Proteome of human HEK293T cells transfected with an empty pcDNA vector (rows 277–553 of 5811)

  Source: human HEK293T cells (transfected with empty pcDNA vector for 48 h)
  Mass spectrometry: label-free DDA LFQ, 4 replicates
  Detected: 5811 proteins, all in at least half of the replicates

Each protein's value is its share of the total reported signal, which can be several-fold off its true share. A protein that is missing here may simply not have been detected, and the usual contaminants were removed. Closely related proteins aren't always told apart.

| rank | symbol | protein | share (%) |
| --- | --- | --- | --- |
| 277 | NASP | Nuclear autoantigenic sperm protein | 0.077 |
| 278 | IDH3A | Isocitrate dehydrogenase [NAD] subunit alpha, mitochondrial | 0.076 |
| 279 | CALU | Calumenin | 0.076 |
| 280 | SERPINH1 | Serpin H1 | 0.076 |
| 281 | ATP2A2 | Sarcoplasmic/endoplasmic reticulum calcium ATPase 2 | 0.076 |
| 282 | CYB5R3 | NADH-cytochrome b5 reductase 3 | 0.076 |
| 283 | DSG2 | Desmoglein-2 | 0.075 |
| 284 | LMNB2 | Lamin-B2 | 0.075 |
| 285 | RCN1 | Reticulocalbin-1 | 0.075 |
| 286 | SLC3A2 | Amino acid transporter heavy chain SLC3A2 | 0.075 |
| 287 | RPL27 | Large ribosomal subunit protein eL27 | 0.075 |
| 288 | DHX30 | ATP-dependent RNA helicase DHX30 | 0.075 |
| 289 | CHD4 | Chromodomain-helicase-DNA-binding protein 4 | 0.075 |
| 290 | ATP5F1C | ATP synthase F(1) complex subunit gamma, mitochondrial | 0.075 |
| 291 | VDAC3 | Non-selective voltage-gated ion channel VDAC3 | 0.075 |
| 292 | DBN1 | Drebrin | 0.074 |
| 293 | NDUFS1 | NADH-ubiquinone oxidoreductase 75 kDa subunit, mitochondrial | 0.074 |
| 294 | AHCY | Adenosylhomocysteinase | 0.074 |
| 295 | SSB | Lupus La protein | 0.073 |
| 296 | DDX39B | Spliceosome RNA helicase DDX39B | 0.073 |
| 297 | DDX18 | ATP-dependent RNA helicase DDX18 | 0.073 |
| 298 | RPS16 | Small ribosomal subunit protein uS9 | 0.073 |
| 299 | HADH | Hydroxyacyl-coenzyme A dehydrogenase, mitochondrial | 0.072 |
| 300 | KHDRBS1 | KH domain-containing, RNA-binding, signal transduction-associated protein 1 | 0.072 |
| 301 | MIF | Macrophage migration inhibitory factor | 0.072 |
| 302 | MCM2 | DNA replication licensing factor MCM2 | 0.072 |
| 303 | EEF1D | Elongation factor 1-delta | 0.072 |
| 304 | HNRNPF | Heterogeneous nuclear ribonucleoprotein F | 0.072 |
| 305 | RPL9 | Large ribosomal subunit protein uL6 | 0.072 |
| 306 | SAFB | Scaffold attachment factor B1 | 0.072 |
| 307 | CACYBP | Calcyclin-binding protein | 0.071 |
| 308 | RRBP1 | Ribosome-binding protein 1 | 0.071 |
| 309 | EEF1B2 | Elongation factor 1-beta | 0.071 |
| 310 | PSIP1 | PC4 and SFRS1-interacting protein | 0.071 |
| 311 | NAT10 | RNA cytidine acetyltransferase | 0.07 |
| 312 | SMARCA5 | SWI/SNF-related matrix-associated actin-dependent regulator of chromatin subfamily A member 5 | 0.07 |
| 313 | MYH10 | Myosin-10 | 0.069 |
| 314 | RUVBL2 | RuvB-like 2 | 0.069 |
| 315 | CDC5L | Cell division cycle 5-like protein | 0.069 |
| 316 | FBL | rRNA 2'-O-methyltransferase fibrillarin | 0.069 |
| 317 | RUVBL1 | RuvB-like 1 | 0.069 |
| 318 | PEBP1 | Phosphatidylethanolamine-binding protein 1 | 0.069 |
| 319 | ATP5PO | ATP synthase peripheral stalk subunit OSCP, mitochondrial | 0.069 |
| 320 | MAP4 | Microtubule-associated protein 4 | 0.068 |
| 321 | ATP5PD | ATP synthase peripheral stalk subunit d, mitochondrial | 0.068 |
| 322 | PPP2R1A | Serine/threonine-protein phosphatase 2A 65 kDa regulatory subunit A alpha isoform | 0.067 |
| 323 | PLEC | Plectin | 0.067 |
| 324 | HSPH1 | Heat shock protein 105 kDa | 0.067 |
| 325 | SRSF7 | Serine/arginine-rich splicing factor 7 | 0.067 |
| 326 | PGRMC1 | Membrane-associated progesterone receptor component 1 | 0.067 |
| 327 | ARPIN | Arpin | 0.066 |
| 328 | RPL27A | Large ribosomal subunit protein uL15 | 0.066 |
| 329 | HNRNPA0 | Heterogeneous nuclear ribonucleoprotein A0 | 0.066 |
| 330 | PPA1 | Inorganic pyrophosphatase | 0.066 |
| 331 | TLN1 | Talin-1 | 0.066 |
| 332 | SF3A1 | Splicing factor 3A subunit 1 | 0.066 |
| 333 | PARK7 | Parkinson disease protein 7 | 0.066 |
| 334 | FH | Fumarate hydratase, mitochondrial | 0.065 |
| 335 | MCM6 | DNA replication licensing factor MCM6 | 0.065 |
| 336 | PITRM1 | Presequence protease, mitochondrial | 0.065 |
| 337 | U2AF1 | Splicing factor U2AF 35 kDa subunit | 0.065 |
| 338 | PRDX2 | Peroxiredoxin-2 | 0.065 |
| 339 | GRPEL1 | GrpE protein homolog 1, mitochondrial | 0.064 |
| 340 | RPL17 | Large ribosomal subunit protein uL22 | 0.064 |
| 341 | RPL10 | Large ribosomal subunit protein uL16 | 0.064 |
| 342 | PDCD11 | Protein RRP5 homolog | 0.064 |
| 343 | NOLC1 | Nucleolar and coiled-body phosphoprotein 1 | 0.064 |
| 344 | DLAT | Dihydrolipoyllysine-residue acetyltransferase component of pyruvate dehydrogenase complex, mitochondrial | 0.064 |
| 345 | TUBB8/TUBB8B | Tubulin beta-8 chain | 0.064 |
| 346 | H2AZ2/H2AZ1 | Histone H2A.V | 0.063 |
| 347 | RPL21 | Large ribosomal subunit protein eL21 | 0.063 |
| 348 | SMC1A | Structural maintenance of chromosomes protein 1A | 0.063 |
| 349 | COPA | Coatomer subunit alpha | 0.063 |
| 350 | MTCH2 | Mitochondrial carrier homolog 2 | 0.062 |
| 351 | CTNNA1 | Catenin alpha-1 | 0.062 |
| 352 | YWHAQ | 14-3-3 protein theta | 0.062 |
| 353 | RRP1B | Ribosomal RNA processing protein 1 homolog B | 0.062 |
| 354 | DDX1 | ATP-dependent RNA helicase DDX1 | 0.062 |
| 355 | LONP1 | Lon protease homolog, mitochondrial | 0.062 |
| 356 | COX5A | Cytochrome c oxidase subunit 5A, mitochondrial | 0.062 |
| 357 | ATIC | Bifunctional purine biosynthesis protein ATIC | 0.062 |
| 358 | UCHL1 | Ubiquitin carboxyl-terminal hydrolase isozyme L1 | 0.062 |
| 359 | NUP93 | Nuclear pore complex protein Nup93 | 0.062 |
| 360 | MT-CO2 | Cytochrome c oxidase subunit 2 | 0.062 |
| 361 | SMC3 | Structural maintenance of chromosomes protein 3 | 0.061 |
| 362 | TOMM40 | Mitochondrial import receptor subunit TOM40 homolog | 0.061 |
| 363 | FUBP1 | Far upstream element-binding protein 1 | 0.061 |
| 364 | SRSF9 | Serine/arginine-rich splicing factor 9 | 0.061 |
| 365 | MCM7 | DNA replication licensing factor MCM7 | 0.061 |
| 366 | HNRNPAB | Heterogeneous nuclear ribonucleoprotein A/B | 0.061 |
| 367 | G3BP1 | Ras GTPase-activating protein-binding protein 1 | 0.06 |
| 368 | SOD1 | Superoxide dismutase [Cu-Zn] | 0.06 |
| 369 | RPL30 | Large ribosomal subunit protein eL30 | 0.06 |
| 370 | GPI | Glucose-6-phosphate isomerase | 0.06 |
| 371 | PTGES3 | Prostaglandin E synthase 3 | 0.06 |
| 372 | RARS1 | Arginine--tRNA ligase, cytoplasmic | 0.059 |
| 373 | RPS20 | Small ribosomal subunit protein uS10 | 0.059 |
| 374 | IARS1 | Isoleucine--tRNA ligase, cytoplasmic | 0.059 |
| 375 | GSTP1 | Glutathione S-transferase P | 0.059 |
| 376 | IPO4 | Importin-4 | 0.059 |
| 377 | PPIF | Peptidyl-prolyl cis-trans isomerase F, mitochondrial | 0.059 |
| 378 | ALDH1B1 | Aldehyde dehydrogenase X, mitochondrial | 0.059 |
| 379 | HNRNPH3 | Heterogeneous nuclear ribonucleoprotein H3 | 0.058 |
| 380 | LAP3 | Cytosol aminopeptidase | 0.058 |
| 381 | ERP29 | Endoplasmic reticulum resident protein 29 | 0.058 |
| 382 | IRS4 | Insulin receptor substrate 4 | 0.058 |
| 383 | RTCB | RNA-splicing ligase RtcB homolog | 0.058 |
| 384 | RPS25 | Small ribosomal subunit protein eS25 | 0.058 |
| 385 | LARS1 | Leucine--tRNA ligase, cytoplasmic | 0.057 |
| 386 | GLUD1 | Glutamate dehydrogenase 1, mitochondrial | 0.057 |
| 387 | RPL11 | Large ribosomal subunit protein uL5 | 0.057 |
| 388 | SNRPD3 | Small nuclear ribonucleoprotein Sm D3 | 0.057 |
| 389 | SRRT | Serrate RNA effector molecule homolog | 0.057 |
| 390 | VCL | Vinculin | 0.057 |
| 391 | ANXA2/ANXA2P2 | Annexin A2 | 0.057 |
| 392 | GART | Trifunctional purine biosynthetic protein adenosine-3 | 0.057 |
| 393 | TXNDC5 | Thioredoxin domain-containing protein 5 | 0.057 |
| 394 | SON | Protein SON | 0.056 |
| 395 | BANF1 | Barrier-to-autointegration factor | 0.056 |
| 396 | CBX3 | Chromobox protein homolog 3 | 0.055 |
| 397 | SNRPD1 | Small nuclear ribonucleoprotein Sm D1 | 0.055 |
| 398 | NAP1L1 | Nucleosome assembly protein 1-like 1 | 0.055 |
| 399 | IPO5 | Importin-5 | 0.055 |
| 400 | ACTG1 | Actin, cytoplasmic 2 | 0.055 |
| 401 | DARS1 | Aspartate--tRNA ligase, cytoplasmic | 0.054 |
| 402 | TFAM | Transcription factor A, mitochondrial | 0.054 |
| 403 | GTPBP4 | GTP-binding protein 4 | 0.054 |
| 404 | HEATR1 | HEAT repeat-containing protein 1 | 0.053 |
| 405 | TOP2B | DNA topoisomerase 2-beta | 0.053 |
| 406 | ST13/ST13P5 | Hsc70-interacting protein | 0.053 |
| 407 | RPL14 | Large ribosomal subunit protein eL14 | 0.053 |
| 408 | HK1 | Hexokinase-1 | 0.053 |
| 409 | PDCD6IP | Programmed cell death 6-interacting protein | 0.052 |
| 410 | EIF2S3/EIF2S3B | Eukaryotic translation initiation factor 2 subunit 3 | 0.052 |
| 411 | ATP5PB | ATP synthase peripheral stalk subunit b, mitochondrial | 0.052 |
| 412 | SDHB | Succinate dehydrogenase [ubiquinone] iron-sulfur subunit, mitochondrial | 0.052 |
| 413 | SNU13 | NHP2-like protein 1 | 0.052 |
| 414 | CKMT1A | Creatine kinase U-type, mitochondrial | 0.052 |
| 415 | STRAP | Serine-threonine kinase receptor-associated protein | 0.052 |
| 416 | CTTN | Src substrate cortactin | 0.051 |
| 417 | VAPA | Vesicle-associated membrane protein-associated protein A | 0.051 |
| 418 | PSMD2 | 26S proteasome non-ATPase regulatory subunit 2 | 0.051 |
| 419 | CAND1 | Cullin-associated NEDD8-dissociated protein 1 | 0.051 |
| 420 | FUBP3 | Far upstream element-binding protein 3 | 0.051 |
| 421 | DDOST | Dolichyl-diphosphooligosaccharide--protein glycosyltransferase 48 kDa subunit | 0.051 |
| 422 | TRMT10C | tRNA methyltransferase 10 homolog C | 0.051 |
| 423 | IQGAP1 | Ras GTPase-activating-like protein IQGAP1 | 0.05 |
| 424 | XPO1 | Exportin-1 | 0.05 |
| 425 | RPL13A | Large ribosomal subunit protein uL13 | 0.05 |
| 426 | RBBP7 | Histone-binding protein RBBP7 | 0.05 |
| 427 | TARS1 | Threonine--tRNA ligase 1, cytoplasmic | 0.05 |
| 428 | HMGN1 | Non-histone chromosomal protein HMG-14 | 0.05 |
| 429 | GOLGB1 | Golgin subfamily B member 1 | 0.05 |
| 430 | NUP205 | Nuclear pore complex protein Nup205 | 0.05 |
| 431 | APEX1 | DNA repair nuclease/redox regulator APEX1 | 0.05 |
| 432 | EIF3B | Eukaryotic translation initiation factor 3 subunit B | 0.049 |
| 433 | BRIX1 | Ribosome biogenesis protein BRX1 homolog | 0.049 |
| 434 | MDH1 | Malate dehydrogenase, cytoplasmic | 0.049 |
| 435 | RALY | RNA-binding protein Raly | 0.049 |
| 436 | TXN | Thioredoxin | 0.049 |
| 437 | AGK | Acylglycerol kinase, mitochondrial | 0.049 |
| 438 | EMD | Emerin | 0.049 |
| 439 | SARNP | SAP domain-containing ribonucleoprotein | 0.049 |
| 440 | NUP155 | Nuclear pore complex protein Nup155 | 0.049 |
| 441 | TIMM44 | Mitochondrial import inner membrane translocase subunit TIM44 | 0.049 |
| 442 | RPL32 | Large ribosomal subunit protein eL32 | 0.049 |
| 443 | PGAM5 | Serine/threonine-protein phosphatase PGAM5, mitochondrial | 0.048 |
| 444 | FTSJ3 | pre-rRNA 2'-O-ribose RNA methyltransferase FTSJ3 | 0.048 |
| 445 | DKC1 | H/ACA ribonucleoprotein complex subunit DKC1 | 0.048 |
| 446 | DARS2 | Aspartate--tRNA ligase, mitochondrial | 0.048 |
| 447 | SRPRB | Signal recognition particle receptor subunit beta | 0.048 |
| 448 | GFM1 | Elongation factor G, mitochondrial | 0.048 |
| 449 | GDI2 | Rab GDP dissociation inhibitor beta | 0.048 |
| 450 | CKAP5 | Cytoskeleton-associated protein 5 | 0.048 |
| 451 | RBM25 | RNA-binding protein 25 | 0.048 |
| 452 | CYCS | Cytochrome c | 0.048 |
| 453 | AARS1 | Alanine--tRNA ligase, cytoplasmic | 0.048 |
| 454 | RPL31 | Large ribosomal subunit protein eL31 | 0.047 |
| 455 | RPL35 | Large ribosomal subunit protein uL29 | 0.047 |
| 456 | SNRPA | U1 small nuclear ribonucleoprotein A | 0.047 |
| 457 | NNT | NAD(P) transhydrogenase, mitochondrial | 0.047 |
| 458 | XRN2 | 5'-3' exoribonuclease 2 | 0.047 |
| 459 | TARDBP | TAR DNA-binding protein 43 | 0.047 |
| 460 | IDH3B | Isocitrate dehydrogenase [NAD] subunit beta, mitochondrial | 0.047 |
| 461 | ZNF326 | DBIRD complex subunit ZNF326 | 0.047 |
| 462 | PSMD1 | 26S proteasome non-ATPase regulatory subunit 1 | 0.046 |
| 463 | TALDO1 | Transaldolase | 0.046 |
| 464 | MTHFD1L | Monofunctional C1-tetrahydrofolate synthase, mitochondrial | 0.046 |
| 465 | EIF3C/EIF3CL | Eukaryotic translation initiation factor 3 subunit C | 0.046 |
| 466 | PUF60 | Poly(U)-binding-splicing factor PUF60 | 0.046 |
| 467 | LBR | Delta(14)-sterol reductase LBR | 0.046 |
| 468 | PTMA | Prothymosin alpha | 0.046 |
| 469 | PCBP2 | Poly(rC)-binding protein 2 | 0.046 |
| 470 | SMARCC1 | SWI/SNF complex subunit SMARCC1 | 0.046 |
| 471 | HDLBP | Vigilin | 0.045 |
| 472 | HMGB2 | High mobility group protein B2 | 0.045 |
| 473 | GATD3 | Glutamine amidotransferase-like class 1 domain-containing protein 3, mitochondrial | 0.045 |
| 474 | BAZ1B | Tyrosine-protein kinase BAZ1B | 0.045 |
| 475 | CHCHD3 | MICOS complex subunit MIC19 | 0.045 |
| 476 | CHORDC1 | Cysteine and histidine-rich domain-containing protein 1 | 0.045 |
| 477 | RPL24 | Large ribosomal subunit protein eL24 | 0.045 |
| 478 | NKRF | NF-kappa-B-repressing factor | 0.044 |
| 479 | KARS1 | Lysine--tRNA ligase | 0.044 |
| 480 | AGPS | Alkyldihydroxyacetonephosphate synthase, peroxisomal | 0.044 |
| 481 | NME1 | Nucleoside diphosphate kinase A | 0.044 |
| 482 | NUP153 | Nuclear pore complex protein Nup153 | 0.044 |
| 483 | NUP98 | Nuclear pore complex protein Nup98-Nup96 | 0.044 |
| 484 | ALDH2 | Aldehyde dehydrogenase, mitochondrial | 0.044 |
| 485 | RPL22 | Large ribosomal subunit protein eL22 | 0.044 |
| 486 | MDN1 | Midasin | 0.044 |
| 487 | ACADM | Medium-chain specific acyl-CoA dehydrogenase, mitochondrial | 0.044 |
| 488 | GLA | Alpha-galactosidase A | 0.044 |
| 489 | RPS15A | Small ribosomal subunit protein uS8 | 0.044 |
| 490 | MTREX | Exosome RNA helicase MTR4 | 0.044 |
| 491 | WDR43 | WD repeat-containing protein 43 | 0.044 |
| 492 | PLRG1 | Pleiotropic regulator 1 | 0.044 |
| 493 | LYAR | Cell growth-regulating nucleolar protein | 0.043 |
| 494 | HDGF | Hepatoma-derived growth factor | 0.043 |
| 495 | YWHAB | 14-3-3 protein beta/alpha | 0.043 |
| 496 | MTDH | Protein LYRIC | 0.043 |
| 497 | ESYT1 | Extended synaptotagmin-1 | 0.043 |
| 498 | PSPC1 | Paraspeckle component 1 | 0.043 |
| 499 | NDUFA8 | NADH dehydrogenase [ubiquinone] 1 alpha subcomplex subunit 8 | 0.043 |
| 500 | COX5B | Cytochrome c oxidase subunit 5B, mitochondrial | 0.043 |
| 501 | PRDX5 | Peroxiredoxin-5, mitochondrial | 0.043 |
| 502 | ANXA6 | Annexin A6 | 0.043 |
| 503 | MARS1 | Methionine--tRNA ligase, cytoplasmic | 0.043 |
| 504 | CTSD | Cathepsin D | 0.043 |
| 505 | NDUFS3 | NADH dehydrogenase [ubiquinone] iron-sulfur protein 3, mitochondrial | 0.043 |
| 506 | NDUFS2 | NADH dehydrogenase [ubiquinone] iron-sulfur protein 2, mitochondrial | 0.043 |
| 507 | DDB1 | DNA damage-binding protein 1 | 0.043 |
| 508 | RPL19 | Large ribosomal subunit protein eL19 | 0.043 |
| 509 | UBTF | Nucleolar transcription factor 1 | 0.043 |
| 510 | RBBP4 | Histone-binding protein RBBP4 | 0.042 |
| 511 | SLC16A1 | Monocarboxylate transporter 1 | 0.042 |
| 512 | SF1 | Splicing factor 1 | 0.042 |
| 513 | CAP1 | Adenylyl cyclase-associated protein 1 | 0.042 |
| 514 | ZFR | Zinc finger RNA-binding protein | 0.042 |
| 515 | CSDE1 | Cold shock domain-containing protein E1 | 0.042 |
| 516 | PCMT1 | Protein-L-isoaspartate(D-aspartate) O-methyltransferase | 0.042 |
| 517 | NUDC | Nuclear migration protein nudC | 0.041 |
| 518 | MRPL12 | Large ribosomal subunit protein bL12m | 0.041 |
| 519 | HNRNPUL2 | Heterogeneous nuclear ribonucleoprotein U-like protein 2 | 0.041 |
| 520 | ACTB | Actin, cytoplasmic 1 | 0.041 |
| 521 | CAPRIN1 | Caprin-1 | 0.041 |
| 522 | HNRNPUL1 | Heterogeneous nuclear ribonucleoprotein U-like protein 1 | 0.041 |
| 523 | UBAP2L | Ubiquitin-associated protein 2-like | 0.041 |
| 524 | PES1 | Pescadillo homolog | 0.041 |
| 525 | RAB14 | Ras-related protein Rab-14 | 0.041 |
| 526 | GNL3 | Guanine nucleotide-binding protein-like 3 | 0.041 |
| 527 | EIF3D | Eukaryotic translation initiation factor 3 subunit D | 0.041 |
| 528 | ACTL6A | Actin-like protein 6A | 0.041 |
| 529 | SF3A3 | Splicing factor 3A subunit 3 | 0.041 |
| 530 | RIF1 | Telomere-associated protein RIF1 | 0.04 |
| 531 | CCAR2 | Cell cycle and apoptosis regulator protein 2 | 0.04 |
| 532 | RBM39 | RNA-binding protein 39 | 0.04 |
| 533 | EBNA1BP2 | Probable rRNA-processing protein EBP2 | 0.04 |
| 534 | TSFM | Elongation factor Ts, mitochondrial | 0.04 |
| 535 | YARS1 | Tyrosine--tRNA ligase, cytoplasmic | 0.04 |
| 536 | RRS1 | Ribosome biogenesis regulatory protein homolog | 0.04 |
| 537 | SLC1A5 | Neutral amino acid transporter B(0) | 0.04 |
| 538 | FEN1 | Flap endonuclease 1 | 0.04 |
| 539 | EZR | Ezrin | 0.039 |
| 540 | CEBPZ | CCAAT/enhancer-binding protein zeta | 0.039 |
| 541 | GRSF1 | G-rich sequence factor 1 | 0.039 |
| 542 | FAF2 | FAS-associated factor 2 | 0.039 |
| 543 | ACAT2 | Acetyl-CoA acetyltransferase, cytosolic | 0.039 |
| 544 | PMPCA | Mitochondrial-processing peptidase subunit alpha | 0.039 |
| 545 | H1-0 | Histone H1.0 | 0.039 |
| 546 | U2SURP | U2 snRNP-associated SURP motif-containing protein | 0.039 |
| 547 | HPRT1 | Hypoxanthine-guanine phosphoribosyltransferase | 0.039 |
| 548 | PNPT1 | Polyribonucleotide nucleotidyltransferase 1, mitochondrial | 0.039 |
| 549 | PGD | 6-phosphogluconate dehydrogenase, decarboxylating | 0.039 |
| 550 | ACSL3 | Fatty acid CoA ligase Acsl3 | 0.039 |
| 551 | SLC25A11 | Mitochondrial 2-oxoglutarate/malate carrier protein | 0.039 |
| 552 | EIF3I | Eukaryotic translation initiation factor 3 subunit I | 0.039 |
| 553 | HCFC1 | Host cell factor 1 | 0.039 |